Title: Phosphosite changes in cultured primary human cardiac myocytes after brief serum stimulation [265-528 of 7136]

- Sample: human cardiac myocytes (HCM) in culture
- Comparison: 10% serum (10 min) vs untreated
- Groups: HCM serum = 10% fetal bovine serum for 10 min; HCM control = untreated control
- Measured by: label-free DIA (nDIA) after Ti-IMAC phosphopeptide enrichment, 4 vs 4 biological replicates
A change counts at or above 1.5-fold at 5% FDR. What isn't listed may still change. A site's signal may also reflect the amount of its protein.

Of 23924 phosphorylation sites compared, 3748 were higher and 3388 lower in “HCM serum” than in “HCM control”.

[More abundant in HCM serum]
Pleckstrin homology-like domain family B member 1 (PHLDB1 S506) [Q86UU1]: 59x; Cyclin-dependent kinase 13 (CDK13 T1056) [Q14004]: 59x; Deformed epidermal autoregulatory factor 1 homolog (DEAF1 T171) [O75398]: 59x; Cytoplasmic polyadenylation element-binding protein 1 (CPEB1 S246) [Q9BZB8]: 58x; Tax1-binding protein 3 (TAX1BP3 S2) [O14907]: 58x; Zinc finger protein 292 (ZNF292 S1159) [O60281]: 58x; Regulator of G-protein signaling 10 (RGS10 S16) [O43665]: 57x; ADP-ribosylation factor-binding protein GGA2 (GGA2 S177) [Q9UJY4]: 57x; Pleckstrin homology domain-containing family A member 4 (PLEKHA4 S201) [Q9H4M7]: 56x; Methyl-CpG-binding domain protein 1 (MBD1 S518) [Q9UIS9]: 55x; Protein furry homolog (FRY S2367) [Q5TBA9]: 54x; MICAL-like protein 1 (MICALL1 S414) [Q8N3F8]: 54x; PHD finger protein 23 (PHF23 S147) [Q9BUL5]: 54x; Myeloid-associated differentiation marker (MYADM S18) [Q96S97]: 54x; Regulation of nuclear pre-mRNA domain-containing protein 2 (RPRD2 S581) [Q5VT52]: 54x; Protein ELYS (AHCTF1 S1214) [Q8WYP5]: 54x.
ATP-binding cassette sub-family C member 3 (ABCC3 S908) [O15438]: 53x; Striated muscle preferentially expressed protein kinase (SPEG S2166) [Q15772]: 53x; Zinc fingers and homeoboxes protein 3 (ZHX3 S577) [Q9H4I2]: 53x; EEIG family member 2 (EEIG2 T268) [Q5T8I3]: 53x; DNA-binding protein RFX5 (RFX5 S308) [P48382]: 52x; Zinc finger and BTB domain-containing protein 3 (ZBTB3 T230) [Q9H5J0]: 52x; Ras-related protein Rab-13 (RAB13 Y37) [P51153]: 52x; Protein transport protein Sec16A (SEC16A S524) [O15027]: 52x; MAP/microtubule affinity-regulating kinase 3 (MARK3 T491) [P27448]: 51x; F-BAR domain only protein 2 (FCHO2 S496) [Q0JRZ9]: 51x; Polyhomeotic-like protein 3 (PHC3 S678) [Q8NDX5]: 51x; UV excision repair protein RAD23 homolog A (RAD23A T94) [P54725]: 51x; Neuroblast differentiation-associated protein AHNAK (AHNAK S4960) [Q09666]: 51x; Protein FAM8A1 (FAM8A1 S83) [Q9UBU6]: 51x; Centrosomal protein of 295 kDa (CEP295 S14) [Q9C0D2]: 51x; GATOR1 complex protein DEPDC5 (DEPDC5 S832) [O75140]: 51x.
Msx2-interacting protein (SPEN T1140) [Q96T58]: 50x; Large proline-rich protein BAG6 (BAG6 T251) [P46379]: 50x; Ras-related protein Rab-11B (RAB11B S190) [Q15907]: 50x; Rho guanine nucleotide exchange factor 17 (ARHGEF17 S463) [Q96PE2]: 50x; 6-phosphofructo-2-kinase/fructose-2,6-bisphosphatase 2 (PFKFB2 S483) [O60825]: 50x; Myelin-associated neurite-outgrowth inhibitor (FAM168B T185) [A1KXE4]: 50x; Cip1-interacting zinc finger protein (CIZ1 T567) [Q9ULV3]: 49x; Prelamin-A/C (LMNA S613) [P02545]: 49x; Membrane-associated phosphatidylinositol transfer protein 2 (PITPNM2 S880) [Q9BZ72]: 48x; Serine/threonine-protein kinase D1 (PRKD1 S549) [Q15139]: 48x; Nuclear receptor coactivator 7 (NCOA7 S596) [Q8NI08]: 48x; EH domain-binding protein 1 (EHBP1 S730) [Q8NDI1]: 47x; Protein phosphatase 1 regulatory subunit 12C (PPP1R12C S360) [Q9BZL4]: 47x; Band 4.1-like protein 2 (EPB41L2 S798) [O43491]: 46x; A-kinase anchor protein 12 (AKAP12 S290) [Q02952]: 46x; Intersectin-1 (ITSN1 S989) [Q15811]: 45x.
Mitogen-activated protein kinase kinase kinase kinase 4 (MAP4K4 S801) [O95819]: 45x; Bridge-like lipid transfer protein family member 1 (BLTP1 S2737) [Q2LD37]: 45x; Myomegalin (PDE4DIP S2154) [Q5VU43]: 45x; Rho GTPase-activating protein 21 (ARHGAP21 S338) [Q5T5U3]: 44x; TATA element modulatory factor (TMF1 S72) [P82094]: 44x; Zinc finger protein ZFPM1 (ZFPM1 S61) [Q8IX07]: 44x; E3 ubiquitin-protein ligase UBR3 (UBR3 S371) [Q6ZT12]: 44x; Calmodulin-regulated spectrin-associated protein 1 (CAMSAP1 S470) [Q5T5Y3]: 44x; Serine/arginine repetitive matrix protein 1 (SRRM1 S695) [Q8IYB3]: 44x; Protein FAM131B (FAM131B S105) [Q86XD5]: 44x; Bromodomain adjacent to zinc finger domain protein 1A (BAZ1A S1339) [Q9NRL2]: 43x; Methyl-CpG-binding domain protein 5 (MBD5 S300) [Q9P267]: 43x; Bromodomain adjacent to zinc finger domain protein 1A (BAZ1A T1547) [Q9NRL2]: 43x; Ubiquitin carboxyl-terminal hydrolase 8 (USP8 S452) [P40818]: 43x; Thyroid receptor-interacting protein 6 (TRIP6 S71) [Q15654]: 43x; Dynactin subunit 4 (DCTN4 S198) [Q9UJW0]: 43x.
E3 ubiquitin-protein ligase TRAF7 (TRAF7 S13) [Q6Q0C0]: 42x; Sodium/calcium exchanger 1 (SLC8A1 T398) [P32418]: 42x; Calmodulin-regulated spectrin-associated protein 2 (CAMSAP2 S862) [Q08AD1]: 42x; Polymerase delta-interacting protein 3 (POLDIP3 S383) [Q9BY77]: 42x; Histone-lysine N-methyltransferase SETD1A (SETD1A T388) [O15047]: 42x; Zinc finger protein 213 (ZNF213 S165) [O14771]: 42x; mRNA-decapping enzyme 1A (DCP1A S522) [Q9NPI6]: 42x; PHD finger protein 23 (PHF23 T126) [Q9BUL5]: 42x; Proliferation marker protein Ki-67 (MKI67 S3041) [P46013]: 41x; Transcriptional repressor p66-beta (GATAD2B S338) [Q8WXI9]: 40x; Endoplasmic reticulum junction formation protein lunapark (LNPK S217) [Q9C0E8]: 40x; IQ motif and SEC7 domain-containing protein 2 (IQSEC2 S741) [Q5JU85]: 40x; Nuclear mitotic apparatus protein 1 (NUMA1 S2003) [Q14980]: 40x; CXADR-like membrane protein (CLMP S367) [Q9H6B4]: 40x; 182 kDa tankyrase-1-binding protein (TNKS1BP1 S301) [Q9C0C2]: 39x; Afadin (AFDN T1352) [P55196]: 39x.
Spartin (SPART T618) [Q8N0X7]: 39x; Ubiquitin carboxyl-terminal hydrolase 36 (USP36 S439) [Q9P275]: 39x; SAM and SH3 domain-containing protein 1 (SASH1 T286) [O94885]: 38x; Kinesin-like protein KIF26B (KIF26B S1100) [Q2KJY2]: 38x; Histone H3.1 (H3C1 T46) [P68431]: 38x; Interferon alpha/beta receptor 1 (IFNAR1 S495) [P17181]: 38x; Keratin, type I cytoskeletal 18 (KRT18 S60) [P05783]: 38x; Transcription factor JunD (JUND S80) [P17535]: 38x; DNA polymerase delta subunit 4 (POLD4 T8) [Q9HCU8]: 38x; Tensin-1 (TNS1 S529) [Q9HBL0]: 37x; Gamma-interferon-inducible protein 16 (IFI16 T540) [Q16666]: 37x; Cdc42-interacting protein 4 (TRIP10 S343) [Q15642]: 37x; AT-rich interactive domain-containing protein 1A (ARID1A S715) [O14497]: 37x; Gamma-interferon-inducible protein 16 (IFI16 T435) [Q16666]: 37x; DENN domain-containing protein 4C (DENND4C S909) [Q5VZ89]: 37x; Microtubule-associated protein 1A (MAP1A S2124) [P78559]: 36x.
Calcium-binding and coiled-coil domain-containing protein 2 (CALCOCO2 S388) [Q13137]: 36x; Spliceosome associated factor 3, U4/U6 recycling protein (SART3 S650) [Q15020]: 36x; Leucine--tRNA ligase, cytoplasmic (LARS1 T721) [Q9P2J5]: 36x; Eukaryotic translation initiation factor 2A (EIF2A S528) [Q9BY44]: 36x; ATPase family AAA domain-containing protein 5 (ATAD5 S602) [Q96QE3]: 36x; Nucleolin (NCL S580) [P19338]: 35x; Translation initiation factor eIF2 assembly protein (CDC123 S299) [O75794]: 35x; Allergin-1 (MILR1 S288) [Q7Z6M3]: 35x; Proline-rich protein PRCC (PRCC S241) [Q92733]: 35x; Tensin-1 (TNS1 S499) [Q9HBL0]: 35x; Kinase D-interacting substrate of 220 kDa (KIDINS220 S1631) [Q9ULH0]: 34x; Headcase protein homolog (HECA T275) [Q9UBI9]: 34x; PHD finger protein 3 (PHF3 S1184) [Q92576]: 34x; DCC-interacting protein 13-alpha (APPL1 S693) [Q9UKG1]: 34x; Cytoplasmic FMR1-interacting protein 1 (CYFIP1 S582) [Q7L576]: 34x; Ras GTPase-activating protein nGAP (RASAL2 S663) [Q9UJF2]: 34x.
LysM and putative peptidoglycan-binding domain-containing protein 4 (LYSMD4 S138) [Q5XG99]: 34x; AT-rich interactive domain-containing protein 2 (ARID2 S1470) [Q68CP9]: 33x; Zinc finger protein 106 (ZNF106 T1021) [Q9H2Y7]: 33x; Tyrosine-protein phosphatase non-receptor type 13 (PTPN13 S442) [Q12923]: 33x; SURP and G-patch domain-containing protein 2 (SUGP2 T7) [Q8IX01]: 33x; Disks large homolog 5 (DLG5 S1075) [Q8TDM6]: 33x; AP-1 complex-associated regulatory protein (AP1AR S175) [Q63HQ0]: 33x; Dystonin (DST S2551) [Q03001]: 33x; E3 ubiquitin-protein ligase LRSAM1 (LRSAM1 S289) [Q6UWE0]: 33x; Mitogen-activated protein kinase kinase kinase 11 (MAP3K11 T755) [Q16584]: 32x; Transmembrane protein 51 (TMEM51 S155) [Q9NW97]: 32x; BCL-6 corepressor-like protein 1 (BCORL1 S1033) [Q5H9F3]: 32x; Src substrate cortactin (CTTN S438) [Q14247]: 32x; MAP kinase-activated protein kinase 5 (MAPKAPK5 S212) [Q8IW41]: 31x; Macoilin (MACO1 S634) [Q8N5G2]: 31x; Biorientation of chromosomes in cell division protein 1-like 1 (BOD1L1 S1701) [Q8NFC6]: 31x.
Palladin (PALLD S1335) [Q8WX93]: 31x; Nuclear envelope pore membrane protein POM 121 (POM121 S393) [Q96HA1]: 30x; ADP-ribosylation factor-like protein 6-interacting protein 4 (ARL6IP4 S47) [Q66PJ3]: 30x; MAP kinase-interacting serine/threonine-protein kinase 1 (MKNK1 T385) [Q9BUB5]: 30x.

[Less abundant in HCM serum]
Actin-related protein 3 (ACTR3 T326) [P61158]: 56x; Rho GTPase-activating protein 7 (DLC1 S733) [Q96QB1]: 56x; Ankyrin-3 (ANK3 T3041) [Q12955]: 56x; Tensin-1 (TNS1 S1475) [Q9HBL0]: 56x; tRNA-dihydrouridine(47) synthase [NAD(P)(+)]-like (DUS3L T273) [Q96G46]: 55x; ELKS/Rab6-interacting/CAST family member 1 (ERC1 S17) [Q8IUD2]: 55x; Neuron navigator 1 (NAV1 S1381) [Q8NEY1]: 55x; Ubiquitin carboxyl-terminal hydrolase 54 (USP54 S671) [Q70EL1]: 54x; Heat shock factor protein 1 (HSF1 S314) [Q00613]: 54x; SAM and SH3 domain-containing protein 1 (SASH1 S472) [O94885]: 54x; Protein kinase C and casein kinase substrate in neurons protein 3 (PACSIN3 T324) [Q9UKS6]: 53x; Protein FAM171A1 (FAM171A1 S565) [Q5VUB5]: 53x; Histone deacetylase 7 (HDAC7 S482) [Q8WUI4]: 53x; DNA-directed RNA polymerase II subunit GRINL1A (POLR2M S179) [P0CAP2]: 53x.
Serine/threonine-protein kinase Nek1 (NEK1 S383) [Q96PY6]: 52x; Lactadherin (MFGE8 S42) [Q08431]: 52x; Nuclear receptor corepressor 1 (NCOR1 S2355) [O75376]: 52x; Myelin protein zero-like protein 1 (MPZL1 S206) [O95297]: 51x; Raftlin-2 (RFTN2 S453) [Q52LD8]: 51x; WW domain-containing adapter protein with coiled-coil (WAC S265) [Q9BTA9]: 51x; Dual specificity mitogen-activated protein kinase kinase 7 (MAP2K7 T42) [O14733]: 51x; Striated muscle preferentially expressed protein kinase (SPEG S2941) [Q15772]: 51x; Segment polarity protein dishevelled homolog DVL-1 (DVL1 S679) [O14640]: 50x; MICAL-like protein 1 (MICALL1 S484) [Q8N3F8]: 50x; Dihydropyrimidinase-related protein 3 (DPYSL3 S402) [Q14195]: 50x; Retinoblastoma-like protein 1 (RBL1 S1041) [P28749]: 49x; CCHC-type zinc finger nucleic acid binding protein (CNBP S47) [P62633]: 49x; Microtubule-associated protein 2 (MAP2 T1619) [P11137]: 49x.
Adapter molecule crk (CRK S83) [P46108]: 48x; E3 ubiquitin-protein ligase HECTD1 (HECTD1 S1487) [Q9ULT8]: 48x; Actin-binding LIM protein 3 (ABLIM3 S280) [O94929]: 47x; CREB-regulated transcription coactivator 2 (CRTC2 S460) [Q53ET0]: 47x; Microtubule-associated protein 1B (MAP1B S1486) [P46821]: 47x; Leucine-rich repeat-containing protein 47 (LRRC47 T522) [Q8N1G4]: 47x; Mitogen-activated protein kinase kinase kinase 11 (MAP3K11 S705) [Q16584]: 46x; Calcium/calmodulin-dependent protein kinase kinase 2 (CAMKK2 T145) [Q96RR4]: 46x; Sodium channel protein type 9 subunit alpha (SCN9A S538) [Q15858]: 46x; Neuron navigator 3 (NAV3 S1670) [Q8IVL0]: 45x; Arf-GAP with Rho-GAP domain, ANK repeat and PH domain-containing protein 3 (ARAP3 S128) [Q8WWN8]: 44x; Neuron navigator 2 (NAV2 S1264) [Q8IVL1]: 44x; Active breakpoint cluster region-related protein (ABR S72) [Q12979]: 44x; F-BAR domain only protein 2 (FCHO2 S373) [Q0JRZ9]: 44x.
GRB2-associated-binding protein 1 (GAB1 S381) [Q13480]: 43x; SAM and SH3 domain-containing protein 1 (SASH1 S1025) [O94885]: 43x; Neuroblast differentiation-associated protein AHNAK (AHNAK S220) [Q09666]: 43x; SWI/SNF-related matrix-associated actin-dependent regulator of chromatin subfamily A member 4 (SMARCA4 T330) [P51532]: 43x; Calcium/calmodulin-dependent protein kinase type 1 (CAMK1 S324) [Q14012]: 43x; Actin-binding LIM protein 3 (ABLIM3 T543) [O94929]: 42x; mRNA decay activator protein ZFP36L2 (ZFP36L2 S472) [P47974]: 42x; PDZ domain-containing protein 8 (PDZD8 S967) [Q8NEN9]: 42x; DNA-directed RNA polymerase I subunit RPA34 (POLR1G S27) [O15446]: 42x; Zinc finger protein GLIS3 (GLIS3 S182) [Q8NEA6]: 42x; Homeodomain-interacting protein kinase 1 (HIPK1 S967) [Q86Z02]: 42x; Growth factor receptor-bound protein 10 (GRB10 S150) [Q13322]: 42x; MAP7 domain-containing protein 1 (MAP7D1 T276) [Q3KQU3]: 42x; NHS-like protein 1 (NHSL1 S198) [Q5SYE7]: 42x.
KH domain-containing, RNA-binding, signal transduction-associated protein 1 (KHDRBS1 T61) [Q07666]: 41x; Dual specificity calcium/calmodulin-dependent 3',5'-cyclic nucleotide phosphodiesterase 1C (PDE1C Y503) [Q14123]: 41x; RalBP1-associated Eps domain-containing protein 1 (REPS1 T473) [Q96D71]: 41x; ELKS/Rab6-interacting/CAST family member 1 (ERC1 S55) [Q8IUD2]: 41x; Mastermind-like protein 2 (MAML2 S491) [Q8IZL2]: 41x; Neuroblast differentiation-associated protein AHNAK (AHNAK S572) [Q09666]: 41x; PWWP domain-containing protein 2B (PWWP2B S84) [Q6NUJ5]: 41x; Zinc finger protein 40 (HIVEP1 S1018) [P15822]: 40x; Endothelin-1 receptor (EDNRA T403) [P25101]: 40x; 26S proteasome non-ATPase regulatory subunit 4 (PSMD4 S266) [P55036]: 40x; ATP synthase F(1) complex subunit alpha, mitochondrial (ATP5F1A S53) [P25705]: 40x; Nuclear receptor coactivator 2 (NCOA2 S655) [Q15596]: 39x; Nck-associated protein 5-like (NCKAP5L S1117) [Q9HCH0]: 39x; RNA-binding protein 10 (RBM10 S710) [P98175]: 39x.
Pre-mRNA-processing factor 17 (CDC40 S43) [O60508]: 39x; Partitioning defective 3 homolog (PARD3 S1239) [Q8TEW0]: 39x; ETS-related transcription factor Elf-2 (ELF2 S424) [Q15723]: 39x; Ral GTPase-activating protein subunit alpha-2 (RALGAPA2 S981) [Q2PPJ7]: 39x; E3 ubiquitin-protein ligase NEDD4-like (NEDD4L S303) [Q96PU5]: 39x; Ran GTPase-activating protein 1 (RANGAP1 S442) [P46060]: 39x; Neuron navigator 1 (NAV1 S364) [Q8NEY1]: 38x; Phosphatidylinositol 4-kinase type 2-alpha (PI4K2A S24) [Q9BTU6]: 38x; Nuclear receptor corepressor 1 (NCOR1 T2396) [O75376]: 38x; Autophagy-related protein 2 homolog B (ATG2B S1767) [Q96BY7]: 38x; Transmembrane protein 11, mitochondrial (TMEM11 S13) [P17152]: 38x; Rho guanine nucleotide exchange factor 25 (ARHGEF25 S556) [Q86VW2]: 37x; Telomeric repeat-binding factor 2-interacting protein 1 (TERF2IP S154) [Q9NYB0]: 37x; Kinesin-like protein KIF3C (KIF3C S766) [O14782]: 36x.
Protein MTSS 2 (MTSS2 S300) [Q765P7]: 36x; Glycogen [starch] synthase, liver (GYS2 Y45) [P54840]: 36x; Basement membrane-specific heparan sulfate proteoglycan core protein (HSPG2 S2402) [P98160]: 35x; Serine/arginine repetitive matrix protein 2 (SRRM2 S994) [Q9UQ35]: 35x; Nuclear receptor subfamily 4 group A member 3 (NR4A3 S380) [Q92570]: 35x; Serine/threonine-protein kinase MRCK beta (CDC42BPB S1686) [Q9Y5S2]: 35x; Serine/threonine-protein kinase LATS1 (LATS1 S909) [O95835]: 35x; Rho-related GTP-binding protein RhoC (RHOC S152) [P08134]: 35x; Integrator complex subunit 3 (INTS3 S502) [Q68E01]: 34x; Talin-1 (TLN1 S458) [Q9Y490]: 34x; MAP7 domain-containing protein 1 (MAP7D1 T118) [Q3KQU3]: 34x; Serine/threonine-protein kinase PLK1 (PLK1 T210) [P53350]: 34x; E3 ubiquitin-protein ligase RNF167 (RNF167 S314) [Q9H6Y7]: 34x; Sterol regulatory element-binding protein cleavage-activating protein (SCAP S937) [Q12770]: 34x.
Ubiquitin carboxyl-terminal hydrolase 35 (USP35 T981) [Q9P2H5]: 34x; Profilin-1 (PFN1 T93) [P07737]: 34x; Tripartite motif-containing protein 46 (TRIM46 S88) [Q7Z4K8]: 33x; Anaphase-promoting complex subunit 1 (ANAPC1 S731) [Q9H1A4]: 33x; ATP-dependent RNA helicase DHX30 (DHX30 S226) [Q7L2E3]: 33x; Etoposide-induced protein 2.4 homolog (EI24 S46) [O14681]: 33x; Trafficking kinesin-binding protein 1 (TRAK1 S537) [Q9UPV9]: 33x; Neuron navigator 3 (NAV3 S1730) [Q8IVL0]: 33x; Pyridoxal phosphate homeostasis protein (PLPBP S6) [O94903]: 33x; Mediator of RNA polymerase II transcription subunit 24 (MED24 S873) [O75448]: 32x; Uncharacterized protein C15orf39 (C15orf39 S299) [Q6ZRI6]: 32x; Microtubule-associated protein 1A (MAP1A S2085) [P78559]: 32x; Transcription factor TFIIIB component B'' homolog (BDP1 S586) [A6H8Y1]: 32x; Rho family-interacting cell polarization regulator 1 (RIPOR1 T728) [Q6ZS17]: 32x.
FAST kinase domain-containing protein 4 (TBRG4 S553) [Q969Z0]: 32x; 3-hydroxyanthranilate 3,4-dioxygenase (HAAO S247) [P46952]: 31x; Phospholipid-transporting ATPase IG (ATP11C S1110) [Q8NB49]: 31x; Tensin-1 (TNS1 S1411) [Q9HBL0]: 31x; Transcription factor E3 (TFE3 T217) [P19532]: 31x; LIM domain and actin-binding protein 1 (LIMA1 S709) [Q9UHB6]: 31x; 2'-5'-oligoadenylate synthase 3 (OAS3 S385) [Q9Y6K5]: 31x; Arfaptin-1 (ARFIP1 S69) [P53367]: 31x; Nuclear pore complex protein Nup98-Nup96 (NUP98 S608) [P52948]: 31x; Transcription factor Sp2 (SP2 S235) [Q02086]: 30x; Cyclin-dependent kinase 13 (CDK13 S664) [Q14004]: 30x; DEP domain-containing mTOR-interacting protein (DEPTOR S299) [Q8TB45]: 30x; E3 ubiquitin-protein ligase CBL (CBL S642) [P22681]: 30x; Nuclear receptor subfamily 2 group C member 2 (NR2C2 S328) [P49116]: 30x.
B-cell CLL/lymphoma 9 protein (BCL9 S890) [O00512]: 30x; Serine/arginine repetitive matrix protein 2 (SRRM2 S783) [Q9UQ35]: 30x; Scaffold attachment factor B1 (SAFB S227) [Q15424]: 30x; Fibroblast growth factor receptor substrate 2 (FRS2 Y471) [Q8WU20]: 30x; E3 ubiquitin-protein ligase TRIM56 (TRIM56 S369) [Q9BRZ2]: 30x; Rho GTPase-activating protein SYDE1 (SYDE1 S609) [Q6ZW31]: 29x.